**Tuba1a, Tubulin alpha-1A chain in Mus musculus**

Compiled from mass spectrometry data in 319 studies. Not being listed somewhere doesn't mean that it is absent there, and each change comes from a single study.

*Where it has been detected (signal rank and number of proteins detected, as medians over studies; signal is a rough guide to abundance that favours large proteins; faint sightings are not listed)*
* hippocampal graft (Homo sapiens with Mus musculus); no. 1 of 7600 (1 study)
* cultured hippocampal neurons; no. 1 of 4400 (1 study)
* hippocampal CA pyramidal cell layer; no. 1 of 3800 (1 study)
* dentate gyrus granule cell layer; no. 1 of 3700 (1 study)
* corpus callosum; no. 2 of 5100 (2 studies)
* cortical neurons; no. 2 of 4900 (3 studies, 1 to 2)
* cortical neurons (Mus musculus with West Nile virus); no. 2 of 4800 (1 study)
* dentate gyrus; no. 2 of 3800 (2 studies)
* hippocampal neurons; no. 3 of 8000 (1 study)
* spinal cord; no. 2 of 3300 (3 studies, 2 to 12)
* olfactory bulb; no. 2 of 2800 (1 study)
* neocortex; no. 3 of 5100 (1 study)
* forebrain; no. 2 of 1800 (1 study)
* cortical GFP-negative cells; no. 3 of 3200 (1 study)
* thalamus; no. 6 of 8800 (1 study)
* brain; no. 5 of 5600 (23 studies, middle half 2 to 68)
* granulosa cells; no. 6 of 3200 (1 study)
* dorsal root ganglion; no. 10 of 6600 (2 studies)
* sciatic nerve; no. 10 of 6400 (3 studies, 2 to 15)
* microglia; no. 13 of 6000 (5 studies, 2 to 1600)
* somatosensory cortex; no. 3 of 250 (1 study)
* circle of Willis; no. 12 of 4000 (1 study)
* tenocytes; no. 15 of 6200 (1 study)
* nucleus pulposus; no. 13 of 4300 (1 study)
* MIN6 cells; no. 21 of 8300 (1 study)
* cytotoxic T cells; no. 17 of 5200 (2 studies, 15 to 19)
* cerebral cortex; no. 17 of 5000 (9 studies, middle half 2 to 170)
* brainstem; no. 18 of 5000 (2 studies, 3 to 33)
* Pfa1 embryonic fibroblasts; no. 12 of 1900 (1 study)
* forebrain excitatory neurons; no. 19 of 4700 (1 study)
* pelvis; no. 22 of 6100 (1 study)
* femur; no. 23 of 6200 (1 study)
* small intestine; no. 21 of 5200 (1 study)
* NIH-3T3 cells; no. 23 of 5700 (3 studies, 18 to 42)
* retina; no. 21 of 4400 (9 studies, middle half 14 to 81)
* hematopoietic progenitor cells; no. 26 of 6600 (1 study)
* lung; no. 23 of 5100 (8 studies, middle half 16 to 35)
* cerebellum; no. 18 of 2800 (4 studies, 3 to 35)
* forearm bone; no. 27 of 6400 (1 study)
* MII oocytes; no. 26 of 5200 (2 studies, 21 to 32)
* late 2-cell embryo; no. 27 of 5200 (2 studies, 18 to 36)
* spleen; no. 28 of 5400 (6 studies, 11 to 220)
* hippocampus; no. 22 of 3200 (21 studies, middle half 3 to 130)
* late 1-cell embryo; no. 28 of 5200 (2 studies, 19 to 38)
* intestinal villus; no. 13 of 1000 (1 study)
* astrocytes; no. 34 of 6200 (1 study)
* colon (Mus musculus with Citrobacter rodentium); no. 30 of 4700 (1 study)
* intestinal crypt (Paneth cell-enriched); no. 14 of 1000 (1 study)
* cone photoreceptors; no. 15 of 1100 (1 study)
* MEF cells; no. 33 of 5100 (1 study)
* hypothalamus; no. 27 of 3300 (5 studies, 2 to 130)
* calvaria; no. 32 of 4600 (1 study)
* intestinal smooth muscle; no. 15 of 960 (1 study)
* stomach; no. 46 of 7700 (2 studies, 31 to 61)
* skin; no. 29 of 2700 (3 studies, 23 to 71)
* KPK cells; no. 34 of 3700 (1 study)
* pancreatic beta cells; no. 30 of 2700 (2 studies, 17 to 43)
* primary myoblasts; no. 44 of 5000 (2 studies, 41 to 47)
* cerebral microvessels; no. 35 of 2300 (1 study)
* large intestine; no. 63 of 7300 (1 study)
* lens fiber cells; no. 37 of 2300 (1 study)
* brain interstitial fluid; no. 18 of 510 (1 study)
* tendon; no. 40 of 2300 (1 study)
* embryonic fibroblasts; no. 61 of 4700 (9 studies, middle half 18 to 380)
* cardiac endothelial cells; no. 43 of 2100 (1 study)
* pancreatic islets; no. 40 of 1800 (3 studies, 38 to 120)
* gonadal adipose tissue; no. 79 of 6400 (1 study)
* blood basophils; no. 62 of 3700 (1 study)
* submandibular gland; no. 68 of 3900 (1 study)
* rod photoreceptors; no. 40 of 1100 (1 study)
* diaphragm; no. 99 of 6100 (1 study)
* superior mesenteric artery; no. 67 of 2400 (1 study)
* sublingual gland; no. 90 of 3900 (1 study)
* cortex; no. 64 of 1600 (3 studies, 3 to 960)
* testis; no. 100 of 4000 (4 studies, 5 to 1900)
* neural progenitor cells; no. 110 of 4000 (2 studies, 28 to 180)
* embryonic stem cells; no. 130 of 5000 (13 studies, middle half 12 to 690)
* KP-1 cells; no. 120 of 3600 (1 study)
* glomeruli; no. 260 of 9700 (1 study)
* Purkinje cells; no. 140 of 2600 (1 study)
* triceps brachii muscle; no. 130 of 2000 (1 study)
* C2C12 cells; no. 26 of 70 (1 study)
* neural stem cells; no. 150 of 2300 (2 studies, 110 to 190)
* pericytes; no. 230 of 5000 (1 study)
* ML-1 cells; no. 270 of 7000 (1 study)
* Th2 cells; no. 280 of 7200 (2 studies, 74 to 480)
* full-grown oocytes; no. 190 of 3400 (1 study)
* epididymal white adipose tissue; no. 240 of 4800 (3 studies, 80 to 2300)
* gonadal white adipocytes; no. 330 of 7600 (1 study)
* aorta; no. 180 of 1900 (3 studies, 51 to 880)
* hepatocytes; no. 180 of 2000 (2 studies, 120 to 240)
* γδT17 cells; no. 320 of 6100 (1 study)
* blastocyst; no. 290 of 4200 (3 studies, 33 to 880)
* 8-cell embryo; no. 280 of 3400 (2 studies, 28 to 540)
* bronchoalveolar lavage fluid; no. 170 of 1100 (1 study)
* fibroblasts; no. 450 of 6400 (2 studies, 81 to 810)
* cerebrospinal fluid; no. 260 of 2100 (2 studies, 160 to 350)
* posterior presomitic mesoderm; no. 510 of 7800 (1 study)
* gastruloids; no. 420 of 5000 (1 study)
* somites; no. 540 of 7800 (1 study)
* ascites; no. 240 of 1500 (2 studies, 220 to 260)
* ovary; no. 490 of 5900 (1 study)
* morula; no. 410 of 3500 (2 studies, 29 to 790)
* brown adipose tissue; no. 420 of 2900 (6 studies, 58 to 4800)
* mast cells; no. 630 of 6600 (1 study)
* cortical thymic epithelial cells; no. 440 of 2900 (1 study)
* anterior presomitic mesoderm; no. 710 of 7800 (1 study)
* embryo; no. 600 of 5400 (2 studies, 12 to 1200)
* 4-cell embryo; no. 500 of 3300 (2 studies, 33 to 960)
* dendritic cells; no. 210 of 560 (1 study)
* spermatogonia; no. 690 of 5900 (2 studies, 180 to 1200)
* sperm; no. 610 of 4200 (3 studies, 320 to 670)
* embryo head; no. 800 of 7400 (1 study)
* T-cell blasts; no. 620 of 4100 (1 study)
* head; no. 760 of 5800 (1 study)
* metaphase II oocytes; no. 420 of 1600 (1 study)
* bone marrow inflammatory monocytes; no. 870 of 6700 (1 study)
* B cells; no. 940 of 7500 (1 study)
* colon; no. 660 of 3700 (4 studies, 63 to 1800)
* lung tumor; no. 740 of 4400 (1 study)
* blood plasma; no. 350 of 960 (3 studies, 51 to 360)
* 1-cell embryo; no. 470 of 1500 (1 study)
* heart; no. 710 of 3300 (16 studies, middle half 360 to 1200)
* Hepa 1-6 cells; no. 870 of 4500 (1 study)
* germinal vesicle oocytes; no. 550 of 1600 (1 study)
* BV-2 cells; no. 1300 of 8100 (1 study)
* spermatocytes; no. 1200 of 7000 (1 study)
* tibialis anterior muscle; no. 660 of 2000 (3 studies, 140 to 870)
* IMG microglial cells; no. 1300 of 8100 (1 study)
* gastrocnemius muscle; no. 770 of 2600 (2 studies, 740 to 800)
* 2-cell embryo; no. 600 of 1500 (1 study)
* left ventricle; no. 950 of 3500 (2 studies, 350 to 1600)
* bone marrow-derived macrophages; no. 1300 of 6100 (7 studies, 8 to 2200)
* cultured microglia; no. 1400 of 7000 (1 study)
* subcutaneous white adipose tissue; no. 1500 of 7100 (2 studies, 80 to 2900)
* soleus muscle; no. 1200 of 4200 (3 studies, 210 to 2300)
* right ventricle; no. 1100 of 3600 (2 studies, 360 to 1900)
* pulmonary artery smooth muscle cells; no. 910 of 2200 (1 study)
* nucleus accumbens; no. 880 of 1500 (1 study)
* bone marrow neutrophils; no. 1500 of 4200 (1 study)
* right atrium; no. 1800 of 5500 (1 study)
* blood progenitor cells; no. 2200 of 8300 (1 study)
* left atrium; no. 1800 of 5500 (1 study)
* CLU177 cells; no. 1600 of 4100 (1 study)
* round spermatids; no. 2100 of 7000 (1 study)
* gastric epithelial cells; no. 1700 of 4400 (1 study)
* prefrontal cortex; no. 2100 of 6300 (2 studies, 730 to 3400)
* naive CD4+ T cells; no. 1300 of 2300 (2 studies, 980 to 1600)
* cecal contents (microbial community with Mus musculus); no. 1200 of 1800 (1 study)
* rectus femoris muscle; no. 1500 of 2700 (1 study)
* monocytic MDSCs; no. 1300 of 1900 (1 study)
* marginal zone B cells; no. 2100 of 4900 (1 study)
* splenic marginal zone B cells; no. 2100 of 4900 (1 study)
* AML12 cells; no. 2400 of 5800 (2 studies, 1400 to 3400)
* immortalized macrophages; no. 2500 of 4900 (1 study)
* visceral adipose tissue; no. 4100 of 8700 (1 study)
* subcutaneous adipose tissue; no. 5500 of 8700 (1 study)

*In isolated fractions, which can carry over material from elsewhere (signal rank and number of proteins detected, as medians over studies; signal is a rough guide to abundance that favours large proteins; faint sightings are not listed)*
* hippocampus, soluble fraction; no. 1 of 1500 (1 study)
* inferior colliculus, synaptosome-enriched P2 fraction; no. 2 of 4700 (1 study)
* primary myoblasts, cytoplasm; no. 4 of 3800 (1 study)
* striatum, synaptosomes; no. 7 of 7800 (1 study)
* striatum synaptosomes, synaptosomes; no. 4 of 2500 (1 study)
* cortical neurons, membranes; no. 4 of 1900 (1 study)
* cerebral cortex, synaptoneurosomes; no. 13 of 8600 (1 study)
* brain and spinal cord, myelin; no. 10 of 4400 (1 study)
* Melan-A cells, extracellular vesicles; no. 5 of 830 (1 study)
* cerebral cortex, synaptosomes; no. 3 of 140 (1 study)
* pancreas, soluble fraction; no. 16 of 4000 (1 study)
* E0771 LM2 cells, plasma membrane; no. 15 of 3300 (1 study)
* 67NR cells, extracellular vesicles; no. 10 of 510 (1 study)
* brain, membranes; no. 31 of 3900 (3 studies, 24 to 670)
* brain, myelin; no. 12 of 600 (2 studies, 8 to 17)
* retina, membranes; no. 28 of 2600 (2 studies, 15 to 42)
* tail tendon, soluble fraction; no. 31 of 2600 (1 study)
* cultured cancer cell lines, extracellular vesicles; no. 23 of 1400 (1 study)
* lung, extracellular vesicles; no. 41 of 3600 (1 study)
* gastrocnemius muscle, soluble fraction; no. 59 of 4300 (1 study)
* B16-F10 cells, extracellular vesicles; no. 39 of 1300 (1 study)
* striatum, synaptic membranes; no. 69 of 3000 (1 study)
* brain endothelial cells, culture medium; no. 70 of 2000 (1 study)
* lens, membranes; no. 29 of 330 (1 study)
* brain, mitochondria; no. 88 of 2400 (1 study)
* liver, cytoplasm; no. 150 of 6600 (1 study)
* pancreatic stellate cells, culture medium; no. 31 of 260 (1 study)
* heart left ventricle, soluble fraction; no. 150 of 5500 (1 study)
* hippocampus, FACS-sorted mossy fiber synaptosomes; no. 100 of 2400 (1 study)
* embryonic stem cells, nuclear extract; no. 130 of 3800 (1 study)
* K7M2 cells, extracellular vesicles; no. 56 of 700 (1 study)
* dermal fibroblasts, culture medium; no. 74 of 1200 (2 studies, 72 to 75)
* neocortex, 80S ribosomes; no. 100 of 2200 (1 study)
* macrophages, ribosomes; no. 87 of 1400 (1 study)
* hippocampus, synaptic membranes; no. 130 of 2900 (1 study)
* Renca cells, extracellular vesicles; no. 70 of 840 (1 study)
* embryonic fibroblasts, cell surface; no. 80 of 970 (2 studies, 24 to 140)
* lens, cytoskeleton; no. 36 of 200 (1 study)
* cerebellum, synaptic membranes; no. 150 of 3000 (1 study)
* prefrontal cortex, synaptic membranes; no. 180 of 3100 (1 study)
* gonadal white adipocytes, culture medium; no. 330 of 6900 (1 study)
* cerebral cortex, synaptic fraction; no. 170 of 1700 (1 study)
* neocortex, polysomes; no. 190 of 2000 (1 study)
* MC3T3-E1 osteoblasts, extracellular vesicles; no. 130 of 650 (1 study)
* spinal cord, insoluble fraction; no. 360 of 3800 (1 study)
* liver, membranes; no. 330 of 2400 (1 study)
* forebrain excitatory neurons, nucleus; no. 330 of 2100 (1 study)
* primary hepatocytes, insoluble fraction; no. 390 of 2200 (1 study)
* hippocampus, autophagic vesicles; no. 370 of 1800 (1 study)
* kidney tubular epithelial cells, mitochondria; no. 330 of 1400 (1 study)
* embryonic stem cells, cytosol; no. 520 of 3300 (1 study)
* MC3T3-E1 cells, matrix vesicles; no. 390 of 1600 (1 study)
* T-cell blasts, exosomes; no. 770 of 3500 (1 study)
* liver, mitochondria; no. 700 of 2700 (1 study)

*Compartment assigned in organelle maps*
* cytoplasm; liver

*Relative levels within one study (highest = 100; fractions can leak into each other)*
* 4-cell embryo 100, morula 88, late 2-cell embryo 88, 8-cell embryo 80, down to blastocyst 43
* brain 100, kidney 17, liver 12
* brain 100, lung 41, spleen 33, stomach 24, down to skeletal muscle 3
* sciatic nerve 100, dorsal spinal cord 67, dorsal root ganglion 57

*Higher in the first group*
* K3 tauopathy transgenic vs wild type, both vehicle-treated — brain hemispheres of mice — 1.3-fold (n=4)
* LPS (6 h) vs untreated — immortalized mouse macrophages (wild type) — 1.5-fold (n=3)
* LPS (6 h) vs untreated, in MARCKS knockout cells — immortalized mouse macrophages with CRISPR MARCKS knockout — 1.6-fold (n=3)
* LPS (24 h) vs untreated, in MARCKS knockout cells — immortalized mouse macrophages with CRISPR MARCKS knockout — 1.8-fold (n=3)
* hepatocyte-specific HyD-LIR-Venus expression (Alb-Cre) vs HyD-LIR flox/flox control without Cre — livers of 5-week-old HyD-LIR flox/flox mice — 2.3-fold
* MYC-driven hepatocellular carcinoma (MYC on) vs normal liver (MYC off) — liver of LAP-tTA/tetO-MYC mice — 5.8-fold (n=9)
* hepatocyte-specific Atg7 knockout vs control — cytoplasmic fraction of livers from 3-month-old C57BL/6 mice — 1.5-fold
* round spermatids vs late diplotene spermatocytes — sorted male germ cells from mouse testis — 2.1-fold (n=3)
* early diplotene vs late pachytene spermatocytes — sorted male germ cells from mouse testis — 1.7-fold (n=3)

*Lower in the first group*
* 5 days after Trypanosoma brucei brucei infection vs before infection, in haptoglobin-knockout mice — blood plasma of haptoglobin-knockout mice — 1.8-fold (n=4)
* 4 weeks vs 1 week of age — brain of C57BL/6J mice — 1.8-fold (n=9)
* CD3/CD28 activation for 48 h vs non-stimulated, empty vector — primary CD4+ T cells from mice transduced with an empty vector — 2-fold (n=4)
* RAPIDASH eluate vs sucrose cushion pellet — ribosome-associated proteins enriched by RAPIDASH from mouse E14 embryonic stem cells vs ribosome-containing sucrose cushion pellet from mouse E14 embryonic stem cells — 1.5-fold (n=3)
* extracellular Kdo2-lipid A (1 ng/mL, 24 h) vs untreated — immortalized bone-marrow-derived macrophages from mice — 3.6-fold (n=3)
* IgE and IL-4 vs untreated — cultured primary mouse mast cells — 3.6-fold (n=4)
* osmotic stress (sucrose 450 mosm/L, 24 h) vs control medium, both mock transfected — mouse embryonic fibroblast (MEF) cells — 1.5-fold (n=5)
* Padi6 homozygous knockout vs Padi6 heterozygous — germinal vesicle oocytes of Padi6 mutant mice — 2.2-fold (n=3)

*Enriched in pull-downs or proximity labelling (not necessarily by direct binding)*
* FAM134B1/FAM134B2 complex pull-down vs uninduced control — BiCAP GFP-trap pull-downs of FAM134B1-Venus fragment complexes from C2C12 myotubes — 2-fold (n=4)

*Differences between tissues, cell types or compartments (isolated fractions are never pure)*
* MDVs vs parental mitochondria, PINK1 wild-type — Mus musculus brain — 18-fold lower (n=3)
* brain capillary fraction vs whole brain lysate — Mus musculus — 6-fold lower (n=4)
* GFP-positive interneurons vs GFP-negative cells, both from sham mice — Mus musculus — 1.6-fold higher (n=6)
* BFP-positive vs reporter-negative cells — FACS-sorted cells from mouse embryonic stem cell-derived gastruloids — 1.6-fold higher (n=3)
* GFP-positive vs reporter-negative cells — FACS-sorted cells from mouse embryonic stem cell-derived gastruloids — 2.2-fold higher (n=3)
* RFP-positive vs reporter-negative cells — FACS-sorted cells from mouse embryonic stem cell-derived gastruloids — 2-fold higher (n=3)
* kidney vs brain — Mus musculus — 6.2-fold lower (n=2)
* liver vs brain — Mus musculus — 8.5-fold lower (n=2)
* TIS vs parental cell lysate — Mus musculus T-cell blasts — 200-fold lower (n=3)

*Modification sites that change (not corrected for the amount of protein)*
* S287 phosphorylation (P68369): day 3 vs day 1 after plating, Erk1 R84H — mouse NIH3T3 cell clones stably expressing human Erk1 — 2.9-fold higher (n=3)
* S439 phosphorylation (P68369): TrkC D240A;D242A knock-in vs wild type — cortex of 4-6 week-old mice — 1.7-fold lower (n=4)
* S439 phosphorylation (P68369): BVD-523 vs no inhibitor, Erk1 R84S, day 3 — mouse NIH3T3 cell clones stably expressing human Erk1 — 2-fold higher (n=3)
* S48 phosphorylation (P68369): day 3 vs day 1 after plating, Erk1 R84H — mouse NIH3T3 cell clones stably expressing human Erk1 — 3.5-fold higher (n=3)
* T223 phosphorylation (P68369): K3 tauopathy transgenic vs wild type, both vehicle-treated — brain hemispheres of mice — 1.5-fold higher (n=4)
* T225 phosphorylation (P68369): K3 tauopathy transgenic vs wild type, both vehicle-treated — brain hemispheres of mice — 1.8-fold higher (n=4)
* T73 phosphorylation (P68369): TrkC D240A;D242A knock-in vs wild type — cortex of 4-6 week-old mice — 1.4-fold lower (n=4)
* Y357 phosphorylation (P68369): K3 tauopathy transgenic vs wild type, both vehicle-treated — brain hemispheres of mice — 1.4-fold higher (n=4)